# Mannonate dehydratase (uxuA), Escherichia coli

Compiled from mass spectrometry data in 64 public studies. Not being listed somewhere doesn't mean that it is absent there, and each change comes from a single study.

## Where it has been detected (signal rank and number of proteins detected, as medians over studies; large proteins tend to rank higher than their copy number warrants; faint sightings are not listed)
cultured cells (Escherichia coli with Escherichia virus T7) [rank 480 of 2700 (1 study)]
cultured cells (Escherichia coli with Piromyces finnis) [rank 450 of 1600 (1 study)]
cultured cells [rank 490 of 1800 (56 studies, middle half 420 to 600)]
cultured cells (Escherichia coli with Eggerthella lenta) [rank 510 of 1300 (1 study)]
cultured cells (Escherichia coli with Escherichia phage hildybeyeler) [rank 710 of 2400 (1 study)]
biofilm [rank 790 of 2100 (2 studies, 780 to 800)]
adhered cells [rank 650 of 1000 (1 study)]

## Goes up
Escherichia coli K-12 cells; editing-deficient IleRS vs wild-type IleRS, both with clpB deletion and no added amino acid: 1.5-fold (n=4)
Escherichia coli K-12 cells; editing-deficient IleRS vs wild-type IleRS, both with clpB deletion and valine added: 1.8-fold (n=4)
Escherichia coli K-12 cells; editing-deficient IleRS vs wild-type IleRS, both with clpB deletion and norvaline added: 2.3-fold (n=4)
engineered formatotrophic Escherichia coli K4 strains carrying the mevalonate pathway plasmid; K4M* strain vs K4e parental strain, during mevalonate production: 1.7-fold (n=4)
engineered formatotrophic Escherichia coli K4 strains carrying the mevalonate pathway plasmid; evolved K4Me1 vs K4e parental strain, during mevalonate production: 1.8-fold (n=4)
engineered formatotrophic Escherichia coli K4 strains; evolved K4Me1 vs K4e parental strain: 2-fold (n=3)
engineered formatotrophic Escherichia coli K4 strains; evolved K4Me2 vs K4e parental strain: 1.8-fold (n=3)
human SNU-C5 colorectal cancer cells; EPEC-0 infection (2 h) vs uninfected: 6.4-fold (n=2)
human SNU-C5 colorectal cancer cells; EPEC-1 infection (2 h) vs uninfected: 27-fold (n=2)
human SNU-C5 colorectal cancer cells; EPEC-2 infection (2 h) vs uninfected: 24-fold (n=2)
human SNU-C5 colorectal cancer cells; EPEC-1 TirAA infection (2 h) vs uninfected: 35-fold (n=2)

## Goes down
Escherichia coli W3110 Δrha cells carrying a rhamnose-inducible expression vector, grown in LB; periplasmic hGH production (DsbA signal peptide) vs empty vector: 2.3-fold (n=3)
Escherichia coli W3110 Δrha cells carrying a rhamnose-inducible expression vector, grown in LB; periplasmic hGH production (Hbp signal peptide) vs empty vector: 2.3-fold (n=3)
Escherichia coli W3110 Δrha cells carrying a rhamnose-inducible expression vector, grown in LB; periplasmic hGH production (OmpA signal peptide) vs empty vector: 2.8-fold (n=3)
Escherichia coli K12 cells recovered from titanium discs after 24 h; nanopillar surface NW-850-5 vs smooth titanium control surface: 1.8-fold (n=3)
Escherichia coli K-12 cells growing in LB; 90 min outgrowth vs stationary phase (0 min): 3.3-fold (n=2)
extraintestinal pathogenic Escherichia coli strain UTI89 grown in LB to mid-log phase; miaA deletion vs wild type: 2-fold (n=3)
Escherichia coli K-12 cultures; reduced CM-AMP1 (sub-lethal) vs untreated: 1.5-fold (n=5)
Escherichia coli ATCC 25922 grown to early stationary phase in Mueller-Hinton broth; nitroxoline-resistant mutant M1 vs wild type: 1.6-fold (n=4)
Escherichia coli ATCC 25922 grown to early stationary phase in Mueller-Hinton broth; nitroxoline-resistant mutant M7 vs wild type: 1.7-fold (n=4)
Escherichia coli ATCC 25922 grown to early stationary phase in Mueller-Hinton broth; nitroxoline-resistant mutant M10 vs wild type: 3.1-fold (n=4)
Escherichia coli K-12 MG1655 cultures; lon E240K suppressor vs rnpA49 parent, both at 40 C: 1.5-fold (n=2)
Escherichia coli K-12 MG1655 cultures; 5x rnpA49 amplification vs rnpA49 parent, both at 40 C: 2-fold (n=2)
Escherichia coli BW25113 cells grown anaerobically in LB with nitrate; tusA deletion vs wild type: 2-fold (n=3)
Escherichia coli BW25113 cells grown anaerobically in LB with nitrate; 2,2'-dipyridyl (iron chelation) vs no chelator, in tusA deletion: 1.7-fold (n=3)
Escherichia coli BW25113 cells grown in M9 minimal medium; glucose plus casamino acids vs glucose only, wild type: 1.7-fold (n=3)

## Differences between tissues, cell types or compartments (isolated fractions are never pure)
Escherichia coli K-12 MG1655 cells grown in LB to early stationary phase; Tris/Triton X-100-soluble fraction vs Tris-soluble fraction: quantified only in Tris-soluble (n=3)